## Congested trachea protein (APZ42_020836) in Daphnia magna [A0A0P5MYH6]

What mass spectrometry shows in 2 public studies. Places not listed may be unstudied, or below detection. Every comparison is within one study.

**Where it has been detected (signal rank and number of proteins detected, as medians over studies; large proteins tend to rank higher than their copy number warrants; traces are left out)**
• gut | rank 790 of 5000 (1 study)
• whole organism | rank 760 of 2300 (1 study)
• whole body | rank 1400 of 4400 (1 study)